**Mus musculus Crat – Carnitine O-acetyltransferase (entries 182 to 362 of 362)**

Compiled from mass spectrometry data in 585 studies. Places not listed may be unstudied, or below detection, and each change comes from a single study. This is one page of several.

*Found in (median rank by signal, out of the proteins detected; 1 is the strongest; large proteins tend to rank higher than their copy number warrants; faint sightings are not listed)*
* lung tumor [no. 3100 of 5000 (2 studies, 3000 to 3200)]
* posterior presomitic mesoderm [no. 3900 of 7800 (1 study)]
* tenocytes [no. 3500 of 6200 (1 study)]
* C2C12 cells [no. 3800 of 7200 (1 study)]
* cortical neurons (Mus musculus with West Nile virus) [no. 3100 of 4800 (1 study)]
* calvarial osteoblasts [no. 3100 of 4800 (1 study)]
* embryonic fibroblasts [no. 3700 of 6500 (15 studies, middle half 2100 to 4200)]
* primary myoblasts [no. 3300 of 5000 (2 studies, 2700 to 3800)]
* CD8+ T cells [no. 4000 of 7700 (2 studies, 3700 to 4300)]
* somites [no. 4100 of 7800 (1 study)]
* retina [no. 3800 of 6700 (2 studies, 3400 to 4200)]
* skin fibroblasts [no. 3400 of 5400 (1 study)]
* immortalized macrophages [no. 3300 of 4900 (1 study)]
* IMG microglial cells [no. 4200 of 7700 (2 studies, 3900 to 4500)]
* MIN6 cells [no. 4400 of 8300 (1 study)]
* anterior presomitic mesoderm [no. 4200 of 7800 (1 study)]
* bone marrow inflammatory monocytes [no. 4000 of 6700 (1 study)]
* B cells [no. 4000 of 6800 (2 studies, 3500 to 4500)]
* spermatogonia [no. 4200 of 7300 (1 study)]
* T cells [no. 3900 of 6100 (1 study)]
* lung adenocarcinoma cells [no. 3700 of 5500 (1 study)]
* immortalized bone marrow-derived macrophages [no. 4000 of 6300 (1 study)]
* BV-2 cells [no. 4000 of 6200 (3 studies, 3600 to 4300)]
* ovary [no. 4300 of 6900 (2 studies, 3600 to 5000)]
* CD4+ T cells [no. 4400 of 7100 (3 studies, 4100 to 4600)]
* leukemia stem cells [no. 4200 of 6100 (2 studies, 2500 to 5800)]
* Hepa 1-6 cells [no. 4800 of 7800 (1 study)]
* pancreatic cancer cells [no. 5000 of 7100 (1 study)]
* hippocampal graft (Homo sapiens with Mus musculus) [no. 5200 of 7600 (1 study)]
* blood progenitor cells [no. 5500 of 8300 (1 study)]

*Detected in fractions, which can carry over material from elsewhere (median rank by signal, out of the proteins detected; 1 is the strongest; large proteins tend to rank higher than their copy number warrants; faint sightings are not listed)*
* heart left ventricle, soluble fraction [no. 100 of 3800 (1 study)]
* heart, decellularized extracellular matrix [no. 83 of 2600 (1 study)]
* brown adipose tissue, mitochondria [no. 66 of 1100 (7 studies, 45 to 91)]
* brown adipocytes, mitochondria [no. 140 of 3200 (1 study)]
* skeletal muscle, mitochondria [no. 84 of 580 (3 studies, 57 to 96)]
* heart, mitochondria [no. 110 of 890 (15 studies, middle half 90 to 140)]
* gastrocnemius muscle, soluble fraction [no. 270 of 4300 (1 study)]
* heart, membranes [no. 260 of 3800 (2 studies, 210 to 300)]
* skeletal muscle, myofibrillar fraction [no. 150 of 1100 (1 study)]
* kidney, mitochondria [no. 180 of 1100 (2 studies, 150 to 220)]
* kidney tubular epithelial cells, mitochondria [no. 220 of 1400 (1 study)]
* skeletal muscle, soluble fraction [no. 340 of 3100 (1 study)]
* skeletal muscle, cytosol [no. 240 of 1500 (1 study)]
* heart, integral membranes [no. 210 of 1100 (1 study)]
* brain microvessels, microvascular fragments [no. 880 of 9100 (1 study)]
* brain, mitochondria [no. 520 of 3100 (1 study)]
* liver, membranes [no. 580 of 3500 (1 study)]
* brain, synaptic vesicles [no. 570 of 3100 (1 study)]
* kidney, extracted fraction [no. 520 of 2300 (1 study)]
* liver, mitochondria [no. 580 of 2200 (2 studies)]
* kidney, nuclear extract [no. 1100 of 7200 (1 study)]
* brain, membranes [no. 950 of 4300 (2 studies, 940 to 960)]
* hippocampus, synaptosomes [no. 1100 of 4800 (3 studies, 630 to 1500)]
* cerebral cortex, synaptosomes [no. 1300 of 6400 (2 studies, 1100 to 1500)]
* striatum, synaptosomes [no. 1600 of 7800 (1 study)]
* lung, nuclear extract [no. 1600 of 7400 (1 study)]
* gonadal white adipocytes, culture medium [no. 1500 of 6900 (1 study)]
* brain, synaptoneurosomes [no. 1200 of 4300 (1 study)]
* liver, nuclear extract [no. 1600 of 6500 (1 study)]
* liver, cytoplasm [no. 1600 of 6600 (1 study)]
* cerebral cortex, synaptoneurosomes [no. 2000 of 8600 (1 study)]

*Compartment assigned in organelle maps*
* mitochondrion [cortical neurons]

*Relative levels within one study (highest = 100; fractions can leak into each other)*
* heart mitochondria 100, brown adipose tissue mitochondria 98, kidney mitochondria 26, liver mitochondria 11
* right ventricle 100, left ventricle 91, left atrium 32, right atrium 28
* kidney 100, lung 6, spleen 1, thymus 1
* skeletal muscle 100, muscle-tendon junction 82, tendon 34
* cultured microglia 100, microglia 94, BV-2 cells 28
* kidney 100, brain 32, liver 30
* heart 100, skeletal muscle 32, subcutaneous white adipose tissue 20, gonadal adipose tissue 19, down to liver 1
* dorsal spinal cord 100, paw skin 28, sciatic nerve 23, dorsal root ganglion 21
* fractions of 4T1 cells: motile vesicles 100, blebbisomes 27, 2800 g pellet 14, small extracellular vesicles 9, down to large extracellular vesicles 4

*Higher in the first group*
* angiotensin II infusion vs saline, in aorta segments of adult male Ldlr-/- mice: 1.6× (n=48)
* high-fat diet vs regular chow diet, 6 months, in aorta of Ldlr-deficient mice: 2.3× (n=4)
* rapamycin vs no rapamycin, both with anti-IgM + anti-CD40 + IL-4, in primary B cells from mouse lymph nodes, activated in culture: 6.8× (n=3)
* MYCi361 vs untreated, both activated, in primary B cells from mouse lymph nodes: 2.4× (n=3)
* quizartinib (24 h) vs untreated, in mouse Ba/F3 cells expressing FLT3-ITD with the insertion in the juxtamembrane domain: 1.7× (n=4)
* 4 weeks vs 1 week of age, in brain of C57BL/6J mice: 2× (n=9)
* 12 weeks high-fat diet vs chow diet, in wild type, in brown adipose tissue of mice: 1.4× (n=4)
* germ-free vs conventional microbiota, in cecum of adult female C57BL/6J mice: 2.1× (n=7)
* CYLD-deficient vs wild-type, day 3 of reprogramming, in mouse embryonic fibroblasts and early iPSC colonies during reprogramming with Yamanaka factors: 1.7× (n=3)
* Clpp knockout vs control, both with non-targeting siRNA, in immortalized mouse embryonic fibroblasts: quantified only in CLPP KO (n=3)
* Lonp1 siRNA knockdown (48 h) vs non-targeting siRNA, in immortalized mouse embryonic fibroblasts: quantified only in LONP1 KD (n=3)
* Clpp knockout plus Lonp1 knockdown vs control, in immortalized mouse embryonic fibroblasts: quantified only in CLPP KO + LONP1 KD (n=3)
* Ctu1 knockout vs control, both with 50 nM rapamycin, in mouse EPP2 pancreatic cancer cells with doxycycline-induced Cas9: 1.5× (n=5)
* Elp3 knockout vs control, both with 50 nM rapamycin, in mouse EPP2 pancreatic cancer cells with doxycycline-induced Cas9: 1.6× (n=5)
* 50 nM rapamycin (40 h) vs DMSO in Ctu1 knockout cells, in mouse EPP2 pancreatic cancer cells with doxycycline-induced Cas9: 1.6× (n=5)
* 50 nM rapamycin (40 h) vs DMSO in Elp3 knockout cells, in mouse EPP2 pancreatic cancer cells with doxycycline-induced Cas9: 1.7× (n=5)
* COX10 knockout vs wild type, in gastrocnemius muscle of adult male mice: 1.8× (n=3)
* day 4 neutrophils vs day 0 progenitors, control cells, in neutrophils differentiated from mouse Hoxb8 cells for 4 days vs mouse Hoxb8 cell-derived progenitors, before differentiation: 2.2× (n=3)
* LPS (6 h) vs untreated, in immortalized mouse macrophages (wild type): 2.4× (n=3)
* LPS (24 h) vs untreated, in immortalized mouse macrophages (wild type): 2.6× (n=3)
* LPS (6 h) vs untreated, in MARCKS knockout cells, in immortalized mouse macrophages with CRISPR MARCKS knockout: 20× (n=3)
* LPS (24 h) vs untreated, in MARCKS knockout cells, in immortalized mouse macrophages with CRISPR MARCKS knockout: 19× (n=3)
* differentiated enterocyte-like state (Wnt inhibition with IWP-2) vs crypt-like state (Wnt stimulation with CHIR99021), in mini-gut organoids grown from mouse Lgr5+ intestinal stem cells in Matrigel: 12× (n=3)
* differentiated (Wnt inhibition, IWP-2) vs crypt-like (Wnt stimulation, CHIR99021), in mini-gut organoids grown in Matrigel from mouse Lgr5+ intestinal stem cells: 13× (n=3)
* 4 weeks vs 1 week of age, in kidney of C57BL/6J mice: 3.2× (n=10)
* Slc6a6 (TauT) knockout vs wild type, in Lin-negative leukemia stem cells sorted from spleens of leukemic mice: 1.5× (n=5)
* DEN-induced tumor vs nontumor tissue of DEN-treated mice, in mitochondria isolated from liver of adult C3H/HeJ mice: 1.8× (n=9)
* Coasy ASO vs control ASO, both on CDAHFD, in liver of mice: 1.7× (n=6)
* IMT vs vehicle, both on a chow diet, in liver tissue of adult male C57BL/6N mice on a chow diet: 1.9× (n=3)
* IMT vs vehicle, both on a high-fat diet, in liver tissue of adult male C57BL/6N mice on a high-fat diet: 2.1× (n=3)
* high-fat diet vs chow diet, both vehicle-treated, in liver tissue of adult male C57BL/6N mice on a high-fat diet vs liver tissue of adult male C57BL/6N mice on a chow diet: 1.7× (n=3)
* IMT vs vehicle, both on a chow diet, in ultrapure mitochondria isolated from liver of adult male C57BL/6N mice on a chow diet: 1.9× (n=3)
* IMT vs vehicle, both on a high-fat diet, in ultrapure mitochondria isolated from liver of adult male C57BL/6N mice on a high-fat diet: 1.9× (n=3)
* lanifibranor (30 mg/kg, 21 days) vs vehicle, in liver of female Lal-/- (lysosomal acid lipase-deficient) mice: 2.9× (n=4)
* high-fat diet vs regular chow diet, 6 months, in liver of Ldlr-deficient mice: 2.3× (n=6)
* hepatocyte-specific Atg7 knockout vs control, in cytoplasmic fraction of livers from 3-month-old C57BL/6 mice: 2×
* high-fat diet vs low-fat diet, in liver of mice: 1.5× (n=5)
* high-fat diet vs normal chow diet, in liver of mice: 2.2× (n=8)
* beta-cell Vps41 knockout vs floxed control, in pancreatic islets of female mice: 3.3× (n=3)
* overfeeding-induced obesity vs ad libitum obesity, in conditioned medium from ex vivo cultured perigonadal adipose tissue of adult male C57BL/6J mice: 1.6× (n=5)
* ERK inhibitor (24 h) vs DMSO, in primary myoblasts isolated from mouse gastrocnemius muscle and expanded in culture: 1.7× (n=3)
* Mfn2 knockout vs control, at 8 weeks, in YFP-high sorted Purkinje neurons of mice: 1.8× (n=3)
* Ube2h conditional knockout (Vav1-Cre) vs wild type, in sorted blood reticulocytes of mice: 1.3× (n=3)
* dietary restriction vs ad libitum feeding, in small intestinal crypts of young mice: 1.6× (n=4)
* early pachytene vs zygotene spermatocytes, in sorted male germ cells from mouse testis: 1.9× (n=3)
* early diplotene vs late pachytene spermatocytes, in sorted male germ cells from mouse testis: 2× (n=3)
* cold (5 °C) vs thermoneutral (30 °C), 3 weeks, in subcutaneous white adipose tissue of male C57BL/6J mice: 4.3× (n=5)
* 5% protein vs 20% protein diet, both high-carbohydrate, wild type, in white adipose tissue of mice: 2.5× (n=4)

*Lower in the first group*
* Lactobacillus reuteri lysate vs untreated, day 8 of differentiation, in 3T3-L1 adipocytes differentiated in culture: 2.6× (n=4)
* LPS + IL-4 stimulation vs naive, in primary B cells from mouse lymph nodes, activated in culture: 4.5× (n=3)
* activated vs naive, in primary B cells from mouse lymph nodes: 3× (n=3)
* LPS and IL-4 (24 h) vs naive, in CD19+ B cells sorted from lymph nodes of adult C57BL/6 mice: 1.9× (n=3)
* anti-CD40 (40 h) vs naive, in B cells purified from lymph nodes of adult C57BL/6 mice: 2.6× (n=3)
* anti-CD40 + IL-4 (40 h) vs naive, in B cells purified from lymph nodes of adult C57BL/6 mice: 1.9× (n=3)
* anti-IgM (40 h) vs naive, in B cells purified from lymph nodes of adult C57BL/6 mice: 13× (n=3)
* anti-IgM + anti-CD40 (40 h) vs naive, in B cells purified from lymph nodes of adult C57BL/6 mice: 18× (n=3); this study has 2 more such comparisons
* Compound 27 Elovl1 inhibitor (5 days) vs vehicle, in cytoplasmic fraction of bone marrow cells from INR leukemic mice co-cultured with bone marrow endothelial cells: 1.6× (n=3)
* aged vs postnatal day 25, in brain of mice: 1.9× (n=3)
* sorafenib vs DMSO, in C2C12 mouse myotubes: 2.6× (n=3)
* CD3/CD28 stimulation for 48 h vs not stimulated, Foxk1 knockout, in CD8+ T cells from wild-type mice: 2.5× (n=4)
* wild-type C. rodentium-attached cells (6 dpi) vs uninfected, in EpCAM+ colonic epithelial cells sorted from distal colon of C57BL/6 mice: 2× (n=3)
* CRM12 C. rodentium-attached cells (6 dpi) vs uninfected, in EpCAM+ colonic epithelial cells sorted from distal colon of C57BL/6 mice: 1.8× (n=3)
* 4 weeks high-fat diet then 4 weeks chow vs 8 weeks regular chow, in epididymal visceral white adipose tissue of mice: 2.7× (n=5)
* CrAT and Sirt3 double knockout vs double floxed control, in heart tissue of adult mice: 6.6× (n=2)
* Bud23 knockout (Mck-Cre) vs Cre-negative littermate control, in hearts of 26-day-old Bud23 fl/fl mice: 1.9× (n=3)
* heterozygous Chchd10 mutant knock-in vs wild type, in heart tissue of mice: 2× (n=4)
* AAV wild-type Rbm20 vs PBS, in wild-type mice, in hearts of mice: 1.4× (n=4)
* Rbm20-R636Q homozygous (DCM) vs wild type, both given PBS, in hearts of mice: 1.5× (n=4)
* Rbm20 P635L knock-in vs wild type, in NP-40 soluble fraction of left ventricles of 14-17 week old mice: 1.3× (n=6)
* Rbm20 R636Q knock-in vs wild type, in NP-40 soluble fraction of left ventricles of 14-17 week old mice: 1.4× (n=6)
* LPS (24 h) vs untreated, in Kdm5b knockout cells, in immortalized adult-derived mouse microglial (IMG) cells: 1.5× (n=3)
* high-fat diet-induced obesity vs chow-fed control, in inguinal white adipose tissue of adult male C57BL/6J mice: 2.2× (n=5)
* wild-type Citrobacter rodentium infection vs uninfected, in intestinal epithelial cells isolated from the colon of mice: 1.5× (n=2)
* unilateral ureteral obstruction vs sham operation, in kidney of adult mice: 6.3× (n=5)
* HPRT1 DsiRNA lipid nanoparticles vs no lipid nanoparticles, wild type, in liver of mice: 1.8× (n=3)
* 4 weeks vs 1 week of age, in liver of C57BL/6J mice: 2.1× (n=10)
* hepatocyte Tsc1 knockout vs wild type, in livers of adult female mice after 24 h fasting: 1.5× (n=4)
* hepatocyte Tsc1 knockout with RagA GTP vs wild type, in livers of adult female mice after 24 h fasting: 1.8× (n=4)
* p62 T352A knock-in vs p62 wild type, both with hepatocyte Atg7 knockout, in cytoplasmic fraction of livers from 3-month-old C57BL/6 mice: 2.5×
* C26 tumour-bearing cachexia vs PBS control, both vehicle-treated, in liver of adult male CD2F1 mice: 1.6× (n=4)
* 4F mini-oocytes (day 21) vs in vivo fully grown oocytes, in oocyte-like cells (mini-oocytes) induced in culture from mouse embryonic stem cells vs fully grown oocytes collected from ovaries of mice: 2.7× (n=3)
* 14-week-old vs 4-week-old females, in paw skin (dermis and epidermis) of C57BL/6J mice: 1.6× (n=4)
* Pkp2 conditional knockout vs control, in right ventricle of mice: 1.7× (n=5)
* chronic hypoxia vs standard chow diet (normoxia), in right ventricle of adult mice: 1.6× (n=4)
* imiquimod with vehicle gel vs vehicle gel only, in back skin of adult mice: 1.6× (n=6)
* Tmem232 knockout vs wild type, in sperm from the cauda epididymis of 8-week-old male mice: 1.9× (n=3)
* glutamatergic neuron-specific Fbxo7 knockout vs wild type, in synaptic membrane fraction from striatum of mice: 2.8× (n=3)
* smooth muscle-specific LRP1 knockout vs wild type, in superior mesenteric artery of 14-week-old mice: 2.5× (n=4)
* human aromatase overexpression (AROM+) vs wild type, in testis of 11-month-old male mice: 2.1× (n=3)
* Mov10l1 conditional knockout vs littermate control, in testes of adult mice: 1.8× (n=5)

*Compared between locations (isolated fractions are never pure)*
* MoVes vs small EVs, in extracellular vesicles from mouse 4T1 breast cancer cells: 13× higher (n=3)
* MoVes vs large EVs, in extracellular vesicles from mouse 4T1 breast cancer cells: 19× higher (n=3)
* abscess interface vs cortex, 10 days post infection, in Mus musculus: quantified only in Cortex 10 dpi (n=2)
* isolated brain endothelial cells vs full brain tissue, in Mus musculus: 1.6× higher (n=4)
* dorsal spinal cord vs dorsal root ganglia, in Mus musculus: 4.7× higher (n=6)
* kidney vs liver, in Mus musculus mitochondria: 2.4× higher (n=5)
* kidney vs brain, in Mus musculus: 2.2× higher (n=2)
* kidney vs brain, in Mus musculus: 3.1× higher (n=2)
* kidney vs liver, ZT4, in Mus musculus nuclear extract: 1.8× higher (n=3)
* kidney vs liver, ZT7, in Mus musculus nuclear extract: 3.3× higher (n=3)
* kidney vs liver, ZT10, in Mus musculus nuclear extract: 3.3× higher (n=3)
* abscess vs cortex, 10 days post infection, in Mus musculus: quantified only in Cortex 10 dpi (n=2)
* left atrium vs left ventricle, in heart tissue of mice: 2.7× lower (n=3)
* liver vs heart, in Mus musculus mitochondria: 9.4× lower (n=5)
* lobule layer 8 vs lobule layer 1, in hepatocytes sorted by CD73 and E-cadherin from mouse liver: 3.4× lower (n=5)
* lung vs kidney, in Mus musculus: 17× lower (n=3)
* lung vs liver, ZT7, in Mus musculus nuclear extract: 1.6× higher (n=3)
* right atrium vs right ventricle, in heart tissue of mice: 3.4× lower (n=3)
* tendon vs central muscle, in soleus muscle of mice, dissected into parts: 3× lower (n=4)
* tendon vs muscle-tendon junction, in soleus muscle of mice, dissected into parts: 2.5× lower (n=4)